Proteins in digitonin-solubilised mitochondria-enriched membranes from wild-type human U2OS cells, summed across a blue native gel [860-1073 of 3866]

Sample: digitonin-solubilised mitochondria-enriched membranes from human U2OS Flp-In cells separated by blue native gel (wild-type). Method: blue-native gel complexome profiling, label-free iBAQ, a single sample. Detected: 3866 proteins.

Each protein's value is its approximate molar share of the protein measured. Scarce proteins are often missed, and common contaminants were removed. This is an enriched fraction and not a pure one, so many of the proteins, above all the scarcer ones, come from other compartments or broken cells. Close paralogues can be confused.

LSS, Lanosterol synthase [P48449]  170 ppm, known location: endoplasmic reticulum
GNA11, Guanine nucleotide-binding protein subunit alpha-11 [P29992]  170 ppm, known location: cell membrane and cytoplasm
GATD3, Glutamine amidotransferase class 1 domain containing 3 [H7C2G3]  170 ppm
MRPL10, Large ribosomal subunit protein uL10m [Q7Z7H8]  170 ppm, known location: mitochondrion
ZFPL1, Zinc finger protein-like 1 [O95159]  170 ppm, known location: Golgi
RPL24, Large ribosomal subunit protein eL24 [P83731]  170 ppm, known location: cytoplasm
MARCHF5, E3 ubiquitin-protein ligase MARCHF5 [Q9NX47]  170 ppm, known location: mitochondrion and endoplasmic reticulum
PRPF19, Pre-mRNA-processing factor 19 [Q9UMS4]  170 ppm, known location: nucleus and nucleoplasm
ATAD3A, ATPase family AAA domain-containing protein 3A [Q9NVI7]  170 ppm, known location: mitochondrion
IPO7, Importin-7 [O95373]  170 ppm, known location: cytoplasm and nucleus
TPD52, Tumor protein D52 [E5RFR7]  170 ppm
ATP6AP2, Renin receptor [O75787]  170 ppm, known location: endoplasmic reticulum and lysosome
TIMM9, Mitochondrial import inner membrane translocase subunit Tim9 [Q9Y5J7]  170 ppm, known location: mitochondrion
TARDBP, TAR DNA-binding protein 43 [Q13148]  170 ppm, known location: nucleus and cytoplasm
EIF3J, Eukaryotic translation initiation factor 3 subunit J [O75822]  170 ppm, known location: cytoplasm
SNRPD3, Small nuclear ribonucleoprotein Sm D3 [P62318]  170 ppm, known location: cytoplasm and cytosol
SEC61G, Protein transport protein Sec61 subunit gamma [P60059]  170 ppm, known location: endoplasmic reticulum
NAXE, NAD(P)H-hydrate epimerase [Q8NCW5]  170 ppm, known location: mitochondrion and secreted
CLIC4, Chloride intracellular channel protein 4 [Q9Y696]  170 ppm, known location: cytoplasm and cytoskeleton
P3H1, Prolyl 3-hydroxylase 1 [Q32P28]  170 ppm, known location: endoplasmic reticulum and secreted
MMGT1, ER membrane protein complex subunit 5 [Q8N4V1]  160 ppm, known location: endoplasmic reticulum and Golgi
DNPEP, Aspartyl aminopeptidase [Q9ULA0]  160 ppm, known location: cytoplasm
H2BC13/H2BC14/H2BC15/…, Histone H2B type 1-L [Q99880]  160 ppm, known location: nucleus and chromosome
EPHX1, Epoxide hydrolase 1 [P07099]  160 ppm, known location: microsome membrane and endoplasmic reticulum
TST, Thiosulfate sulfurtransferase [Q16762]  160 ppm, known location: mitochondrion
PPA1, Inorganic pyrophosphatase [Q15181]  160 ppm, known location: cytoplasm
ATP6V1G1, V-type proton ATPase subunit G 1 [O75348]  160 ppm, known location: apical cell membrane
VAPA, Vesicle-associated membrane protein-associated protein A [Q9P0L0]  160 ppm, known location: endoplasmic reticulum and cell membrane
SUMF2, Inactive C-alpha-formylglycine-generating enzyme 2 [Q8NBJ7]  160 ppm, known location: endoplasmic reticulum
MRPL51, Large ribosomal subunit protein mL51 [Q4U2R6]  160 ppm, known location: mitochondrion
PEBP1, Phosphatidylethanolamine-binding protein 1 [P30086]  160 ppm, known location: cytoplasm
ACLY, ATP-citrate synthase [P53396]  160 ppm, known location: cytoplasm and cytosol
COX6B1, Cytochrome c oxidase subunit 6B1 [P14854]  160 ppm, known location: mitochondrion
ERGIC2, Endoplasmic reticulum-Golgi intermediate compartment protein 2 [Q96RQ1]  160 ppm, known location: endoplasmic reticulum and Golgi
FXN, Frataxin, mitochondrial [Q16595]  160 ppm, known location: mitochondrion and cytoplasm
EIF3E, Eukaryotic translation initiation factor 3 subunit E [P60228]  160 ppm, known location: cytoplasm and nucleus
PIGT, GPI-anchor transamidase component PIGT [Q969N2]  160 ppm, known location: endoplasmic reticulum
MRPL35, Large ribosomal subunit protein bL35m [Q9NZE8]  160 ppm, known location: mitochondrion
CTSB, Cathepsin B [P07858]  160 ppm, known location: lysosome and melanosome
VCL, Vinculin [P18206]  160 ppm, known location: cell membrane and cell junction
FAHD1, Oxaloacetate tautomerase FAHD1, mitochondrial [Q6P587]  160 ppm, known location: mitochondrion and cytoplasm
HINT1, Adenosine 5'-monophosphoramidase HINT1 [P49773]  160 ppm, known location: cytoplasm and nucleus
ERH, Enhancer of rudimentary homolog [P84090]  160 ppm, known location: nucleus
SLC2A3, Solute carrier family 2, facilitated glucose transporter member 3 [P11169]  160 ppm, known location: cell membrane and perikaryon
BZW1, eIF5-mimic protein 2 [Q7L1Q6]  160 ppm
PRKDC, DNA-dependent protein kinase catalytic subunit [P78527]  160 ppm, known location: nucleus and nucleolus
LGALS3, Galectin-3 [P17931]  160 ppm, known location: cytoplasm and nucleus
CAV1, Caveolin-1 [Q03135]  160 ppm, known location: Golgi and cell membrane
CPT2, Carnitine O-palmitoyltransferase 2, mitochondrial [P23786]  160 ppm, known location: mitochondrion
TPD52L2, Tumor protein D54 [O43399]  160 ppm
DIABLO, Diablo IAP-binding mitochondrial protein [Q9NR28]  160 ppm, known location: mitochondrion and cytoplasm
ARPC1B, Actin-related protein 2/3 complex subunit 1B [O15143]  160 ppm, known location: cytoplasm and cytoskeleton
MAOA, Amine oxidase [flavin-containing] A [P21397]  160 ppm, known location: mitochondrion
CAPZA1, F-actin-capping protein subunit alpha-1 [P52907]  160 ppm, known location: cytoplasm and cytoskeleton
TIMM22, Mitochondrial import inner membrane translocase subunit Tim22 [Q9Y584]  160 ppm, known location: mitochondrion
FUNDC2, FUN14 domain-containing protein 2 [Q9BWH2]  160 ppm, known location: mitochondrion and nucleus
KPNA2, Importin subunit alpha-1 [P52292]  160 ppm, known location: cytoplasm and nucleus
DPYSL2, Dihydropyrimidinase-related protein 2 [Q16555]  160 ppm, known location: cytoplasm and cytosol
G3BP1, Ras GTPase-activating protein-binding protein 1 [Q13283]  160 ppm, known location: cytoplasm and cytosol
DGUOK, Deoxyguanosine kinase, mitochondrial [Q16854]  160 ppm, known location: mitochondrion
EBP, 3-beta-hydroxysteroid-Delta(8),Delta(7)-isomerase [Q15125]  150 ppm, known location: endoplasmic reticulum and nucleus
NUDC, Nuclear migration protein nudC [Q9Y266]  150 ppm, known location: cytoplasm and cytoskeleton
OPA1, Dynamin-like GTPase OPA1, mitochondrial [O60313]  150 ppm, known location: mitochondrion
MEAK7, MTOR-associated protein MEAK7 [Q6P9B6]  150 ppm, known location: membrane and cytoplasm
CFL2, Cofilin-2 [Q9Y281]  150 ppm, known location: nucleus and cytoplasm
TMEM205, Transmembrane protein 205 [Q6UW68]  150 ppm, known location: membrane
OXA1L, Mitochondrial inner membrane protein OXA1L [Q15070]  150 ppm, known location: mitochondrion
DUT, Deoxyuridine 5'-triphosphate nucleotidohydrolase, mitochondrial [P33316]  150 ppm, known location: nucleus and mitochondrion
ARL8B, ADP-ribosylation factor-like protein 8B [Q9NVJ2]  150 ppm, known location: late endosome membrane and lysosome
SCAMP3, Secretory carrier-associated membrane protein 3 [O14828]  150 ppm, known location: membrane
BAX, Apoptosis regulator BAX [Q07812]  150 ppm, known location: mitochondrion and cytoplasm
NSF, Vesicle-fusing ATPase [P46459]  150 ppm, known location: cytoplasm
MRPL48, Large ribosomal subunit protein mL48 [Q96GC5]  150 ppm, known location: mitochondrion
CALU, Calumenin [O43852]  150 ppm, known location: endoplasmic reticulum and Golgi
PSMD3, 26S proteasome non-ATPase regulatory subunit 3 [O43242]  150 ppm
GPI, Glucose-6-phosphate isomerase [P06744]  150 ppm, known location: cytoplasm and secreted
FKBP10, Peptidyl-prolyl cis-trans isomerase FKBP10 [Q96AY3]  150 ppm, known location: endoplasmic reticulum
MACROD1, ADP-ribose glycohydrolase MACROD1 [Q9BQ69]  150 ppm, known location: nucleus
MTFP1, Mitochondrial fission process protein 1 [Q9UDX5]  150 ppm, known location: mitochondrion
LAMP2, Lysosome-associated membrane glycoprotein 2 [P13473]  150 ppm, known location: lysosome and endosome membrane
GPAA1, GPI-anchor transamidase component GPAA1 [O43292]  150 ppm, known location: endoplasmic reticulum
MRPL54, Large ribosomal subunit protein mL54 [Q6P161]  150 ppm, known location: mitochondrion
PPP2R1A, Serine/threonine-protein phosphatase 2A 65 kDa regulatory subunit A alpha isoform [P30153]  150 ppm, known location: cytoplasm and nucleus
NFS1, Cysteine desulfurase [Q9Y697]  150 ppm, known location: mitochondrion and cytoplasm
RALB, Ras-related protein Ral-B [P11234]  150 ppm, known location: cell membrane and midbody
KIF5B, Kinesin-1 heavy chain [P33176]  150 ppm, known location: cytoplasm and cytoskeleton
DARS2, Aspartate--tRNA ligase, mitochondrial [Q6PI48]  150 ppm, known location: mitochondrion
NASP, Nuclear autoantigenic sperm protein [P49321]  150 ppm, known location: cytoplasm and nucleus
DMAC2L, ATP synthase subunit s, mitochondrial [Q99766]  150 ppm, known location: mitochondrion
HNRNPR, Heterogeneous nuclear ribonucleoprotein R [O43390]  150 ppm, known location: nucleus and microsome
ABCD3, ATP-binding cassette sub-family D member 3 [P28288]  150 ppm, known location: peroxisome
EIF3C/EIF3CL, Eukaryotic translation initiation factor 3 subunit C [Q99613]  150 ppm, known location: cytoplasm
C8orf82, UPF0598 protein C8orf82 [Q6P1X6]  150 ppm
KHDRBS1, KH domain-containing, RNA-binding, signal transduction-associated protein 1 [Q07666]  140 ppm, known location: nucleus and cytoplasm
MRPL42, Large ribosomal subunit protein mL42 [Q9Y6G3]  140 ppm, known location: mitochondrion
CAPN2, Calpain-2 catalytic subunit [P17655]  140 ppm, known location: cytoplasm and cell membrane
SARS2, Serine--tRNA ligase, mitochondrial [Q9NP81]  140 ppm, known location: mitochondrion
NOMO2/NOMO3, BOS complex subunit NOMO2 [Q5JPE7]  140 ppm, known location: endoplasmic reticulum
COX14, Cytochrome c oxidase assembly protein COX14 [Q96I36]  140 ppm, known location: mitochondrion
PIGU, GPI-anchor transamidase component PIGU [Q9H490]  140 ppm, known location: endoplasmic reticulum
SLC25A12, Electrogenic aspartate/glutamate antiporter SLC25A12, mitochondrial [O75746]  140 ppm, known location: mitochondrion
S100A16, Protein S100-A16 [Q96FQ6]  140 ppm, known location: nucleus and nucleolus
SDHD, Succinate dehydrogenase [ubiquinone] cytochrome b small subunit, mitochondrial [O14521]  140 ppm, known location: mitochondrion
MRPL17, Large ribosomal subunit protein bL17m [Q9NRX2]  140 ppm, known location: mitochondrion
PSMD7, 26S proteasome non-ATPase regulatory subunit 7 [P51665]  140 ppm
RAB29, Ras-related protein Rab-7L1 [O14966]  140 ppm, known location: cell membrane and cytoplasm
VPS35, Vacuolar protein sorting-associated protein 35 [Q96QK1]  140 ppm, known location: cytoplasm and membrane
ELOVL1, Very long chain fatty acid elongase 1 [Q9BW60]  140 ppm, known location: endoplasmic reticulum
ACTR1A, Alpha-centractin [P61163]  140 ppm, known location: cytoplasm and cytoskeleton
TPM2, Tropomyosin 2 [Q5TCU3]  140 ppm
SPTLC1, Serine palmitoyltransferase 1 [O15269]  140 ppm, known location: endoplasmic reticulum
IL18, Interleukin-18 [Q14116]  140 ppm, known location: cytoplasm and cytosol
PLIN3, Perilipin-3 [O60664]  140 ppm, known location: lipid droplet and endosome membrane
RTCB, RNA-splicing ligase RtcB homolog [Q9Y3I0]  140 ppm, known location: nucleus and cytoplasm
MRPL47, Large ribosomal subunit protein uL29m [Q9HD33]  140 ppm, known location: mitochondrion
PGD, 6-phosphogluconate dehydrogenase, decarboxylating [P52209]  140 ppm, known location: cytoplasm
TARS1, Threonine--tRNA ligase 1, cytoplasmic [P26639]  140 ppm, known location: cytoplasm
YARS2, Tyrosine--tRNA ligase, mitochondrial [Q9Y2Z4]  140 ppm, known location: mitochondrion
PSMD13, 26S proteasome non-ATPase regulatory subunit 13 [Q9UNM6]  140 ppm
PCK2, Phosphoenolpyruvate carboxykinase [GTP], mitochondrial [Q16822]  140 ppm, known location: mitochondrion
AKR1B1, Aldo-keto reductase family 1 member B1 [P15121]  140 ppm, known location: cytoplasm
STRAP, Serine-threonine kinase receptor-associated protein [Q9Y3F4]  140 ppm, known location: cytoplasm and nucleus
TIMM21, Mitochondrial import inner membrane translocase subunit Tim21 [Q9BVV7]  140 ppm, known location: mitochondrion
KDELR2, ER lumen protein-retaining receptor 2 [P33947]  130 ppm, known location: endoplasmic reticulum and Golgi
SNAP23, Synaptosomal-associated protein 23 [O00161]  130 ppm, known location: cell membrane and synapse
MAGT1, Dolichyl-diphosphooligosaccharide--protein glycosyltransferase subunit MAGT1 [Q9H0U3]  130 ppm, known location: cell membrane and endoplasmic reticulum
PYCR2, Pyrroline-5-carboxylate reductase 2 [Q96C36]  130 ppm, known location: cytoplasm and mitochondrion
EIF3H, Eukaryotic translation initiation factor 3 subunit H [O15372]  130 ppm, known location: cytoplasm
CLPX, ATP-dependent clpX-like chaperone, mitochondrial [O76031]  130 ppm, known location: mitochondrion
ECH1, Delta(3,5)-Delta(2,4)-dienoyl-CoA isomerase, mitochondrial [Q13011]  130 ppm, known location: mitochondrion and peroxisome
DCTN2, Dynactin subunit 2 [Q13561]  130 ppm, known location: cytoplasm and cytoskeleton
NTM, Neurotrimin [Q9P121]  130 ppm, known location: cell membrane
ARG2, Arginase-2, mitochondrial [P78540]  130 ppm, known location: mitochondrion
TRMT112, Multifunctional methyltransferase subunit TRM112-like protein [Q9UI30]  130 ppm, known location: nucleus and nucleoplasm
RAB21, Ras-related protein Rab-21 [Q9UL25]  130 ppm, known location: endoplasmic reticulum and Golgi
ESD, S-formylglutathione hydrolase [P10768]  130 ppm, known location: cytoplasm and cytoplasmic vesicle
OTUB1, Ubiquitin thioesterase OTUB1 [Q96FW1]  130 ppm, known location: cytoplasm
S100A2, Protein S100-A2 [P29034]  130 ppm
PRDX2, Peroxiredoxin-2 [P32119]  130 ppm, known location: cytoplasm
ENO2, Gamma-enolase [P09104]  130 ppm, known location: cytoplasm and cell membrane
TXNDC12, Thioredoxin domain-containing protein 12 [O95881]  130 ppm, known location: endoplasmic reticulum
TMED2, Transmembrane emp24 domain-containing protein 2 [Q15363]  130 ppm, known location: cytoplasmic vesicle membrane and cytoplasmic vesicle
COMT, Catechol O-methyltransferase [P21964]  130 ppm, known location: cytoplasm and cell membrane
THY1, Thy-1 membrane glycoprotein [P04216]  130 ppm, known location: cell membrane
CDK1, Cyclin-dependent kinase 1 [P06493]  130 ppm, known location: nucleus and cytoplasm
PCCB, Propionyl-CoA carboxylase beta chain, mitochondrial [P05166]  130 ppm, known location: mitochondrion
DHX9, ATP-dependent RNA helicase A [Q08211]  130 ppm, known location: nucleus and nucleoplasm
RTRAF, RNA transcription, translation and transport factor protein [Q9Y224]  130 ppm, known location: nucleus and cytoplasm
HDGF, Hepatoma-derived growth factor [P51858]  130 ppm, known location: nucleus and cytoplasm
GFUS, GDP-L-fucose synthase [Q13630]  130 ppm
MRPL2, Large ribosomal subunit protein uL2m [Q5T653]  130 ppm, known location: mitochondrion
TSPAN4, Tetraspanin-4 [O14817]  130 ppm, known location: cell membrane
PFN2, Profilin-2 [P35080]  130 ppm, known location: cytoplasm and cytoskeleton
NDUFB6, NADH dehydrogenase [ubiquinone] 1 beta subcomplex subunit 6 [O95139]  130 ppm, known location: mitochondrion
USP5, Ubiquitin carboxyl-terminal hydrolase 5 [P45974]  130 ppm, known location: cytoplasm and stress granule
ACAA1, 3-ketoacyl-CoA thiolase, peroxisomal [P09110]  130 ppm, known location: peroxisome
TXN2, Thioredoxin, mitochondrial [Q99757]  130 ppm, known location: mitochondrion
TSPAN6, Tetraspanin-6 [O43657]  130 ppm, known location: membrane
MRPL33, Large ribosomal subunit protein bL33m [O75394]  130 ppm, known location: mitochondrion
NONO, Non-POU domain-containing octamer-binding protein [Q15233]  130 ppm, known location: nucleus and nucleolus
HTATIP2, Protein HTATIP2 [Q9BUP3]  130 ppm, known location: cytoplasm
KDELR1, ER lumen protein-retaining receptor 1 [P24390]  130 ppm, known location: Golgi and cytoplasmic vesicle
COA6, Cytochrome c oxidase assembly factor 6 homolog [Q5JTJ3]  130 ppm, known location: mitochondrion
PIGS, GPI-anchor transamidase component PIGS [Q96S52]  130 ppm, known location: endoplasmic reticulum
PTPN1, Tyrosine-protein phosphatase non-receptor type 1 [P18031]  130 ppm, known location: endoplasmic reticulum
RAB11A, Ras-related protein Rab-11A [P62491]  130 ppm, known location: cell membrane and endosome membrane
RPL38, Large ribosomal subunit protein eL38 [P63173]  130 ppm, known location: cytoplasm
FAHD2A, Oxaloacetate tautomerase FAHD2A, mitochondrial [Q96GK7]  130 ppm, known location: mitochondrion
HMOX2, Heme oxygenase 2 [P30519]  130 ppm, known location: microsome membrane and endoplasmic reticulum
TMED1, Transmembrane emp24 domain-containing protein 1 [Q13445]  120 ppm, known location: cell membrane and endoplasmic reticulum
SAR1B, Small COPII coat GTPase SAR1B [Q9Y6B6]  120 ppm, known location: endoplasmic reticulum and Golgi
TRAM1, Translocating chain-associated membrane protein 1 [Q15629]  120 ppm, known location: endoplasmic reticulum
EIF3D, Eukaryotic translation initiation factor 3 subunit D [O15371]  120 ppm, known location: cytoplasm
ARPC2, Actin-related protein 2/3 complex subunit 2 [O15144]  120 ppm, known location: cytoplasm and cytoskeleton
SNX3, Sorting nexin-3 [O60493]  120 ppm, known location: early endosome and cytoplasmic vesicle
SLC25A4, ADP/ATP translocase 1 [P12235]  120 ppm, known location: mitochondrion and membrane
APOO, MICOS complex subunit MIC26 [Q9BUR5]  120 ppm, known location: mitochondrion and secreted
RPS27, Small ribosomal subunit protein eS27 [P42677]  120 ppm, known location: cytoplasm and nucleus
RAB5A, Ras-related protein Rab-5A [P20339]  120 ppm, known location: cell membrane and early endosome membrane
SACM1L, Phosphatidylinositol-3-phosphatase SAC1 [Q9NTJ5]  120 ppm, known location: endoplasmic reticulum and Golgi
FAF2, FAS-associated factor 2 [Q96CS3]  120 ppm, known location: cytoplasm and lipid droplet
H1-10, Histone H1.10 [Q92522]  120 ppm, known location: nucleus and chromosome
ERAL1, GTPase Era, mitochondrial [O75616]  120 ppm, known location: mitochondrion
NSDHL, Sterol-4-alpha-carboxylate 3-dehydrogenase, decarboxylating [Q15738]  120 ppm, known location: endoplasmic reticulum and lipid droplet
GCSH, Glycine cleavage system H protein, mitochondrial [P23434]  120 ppm, known location: mitochondrion
TMEM11, Transmembrane protein 11, mitochondrial [P17152]  120 ppm, known location: mitochondrion
PUS1, Pseudouridylate synthase 1 homolog [Q9Y606]  120 ppm, known location: mitochondrion and nucleus
PRMT5, Protein arginine N-methyltransferase 5 [O14744]  120 ppm, known location: cytoplasm and nucleus
SND1, Staphylococcal nuclease domain-containing protein 1 [Q7KZF4]  120 ppm, known location: cytoplasm and nucleus
FDPS, Farnesyl pyrophosphate synthase [P14324]  120 ppm, known location: cytoplasm
ASPH, Aspartyl/asparaginyl beta-hydroxylase [Q12797]  120 ppm, known location: endoplasmic reticulum and sarcoplasmic reticulum membrane
BUB3, Mitotic checkpoint protein BUB3 [O43684]  120 ppm, known location: nucleus and chromosome
HMGCL, Hydroxymethylglutaryl-CoA lyase, mitochondrial [P35914]  120 ppm, known location: mitochondrion and peroxisome
DHCR7, 7-dehydrocholesterol reductase [Q9UBM7]  120 ppm, known location: endoplasmic reticulum
RRAS, Ras-related protein R-Ras [P10301]  120 ppm, known location: cell membrane
RRAS2, Ras-related protein R-Ras2 [P62070]  120 ppm, known location: cell membrane and Golgi
RAB1A, Ras-related protein Rab-1A [P62820]  120 ppm, known location: Golgi and endoplasmic reticulum
CTSA, Lysosomal protective protein [P10619]  120 ppm, known location: lysosome
DNAJC11, DnaJ homolog subfamily C member 11 [Q9NVH1]  120 ppm, known location: mitochondrion
TRIM28, Transcription intermediary factor 1-beta [Q13263]  120 ppm, known location: nucleus
PIGK, GPI-anchor transamidase [Q92643]  120 ppm, known location: endoplasmic reticulum
ATP6V0D1, V-type proton ATPase subunit d 1 [P61421]  120 ppm, known location: membrane and lysosome
FDX1, Adrenodoxin, mitochondrial [P10109]  120 ppm, known location: mitochondrion
CAD, Multifunctional protein CAD [P27708]  120 ppm, known location: cytoplasm and nucleus
CALD1, Caldesmon [Q05682]  120 ppm, known location: cytoplasm and cytoskeleton
SEC11A, Signal peptidase complex catalytic subunit SEC11A [P67812]  120 ppm, known location: endoplasmic reticulum
CAPRIN1, Caprin-1 [Q14444]  120 ppm, known location: cytoplasm and cytoplasmic ribonucleoprotein granule
MRPS21, Small ribosomal subunit protein bS21m [P82921]  120 ppm, known location: mitochondrion
CADM4, Cell adhesion molecule 4 [Q8NFZ8]  120 ppm, known location: membrane
APRT, Adenine phosphoribosyltransferase [P07741]  120 ppm, known location: cytoplasm
RAP2B, Ras-related protein Rap-2b [P61225]  120 ppm, known location: recycling endosome membrane
AHSA1, Activator of 90 kDa heat shock protein ATPase homolog 1 [O95433]  120 ppm, known location: cytoplasm and cytosol
RAB22A, Ras-related protein Rab-22A [Q9UL26]  120 ppm, known location: endosome membrane and cell membrane
TUBA3E, Tubulin alpha-3E chain [Q6PEY2]  120 ppm, known location: cytoplasm and cytoskeleton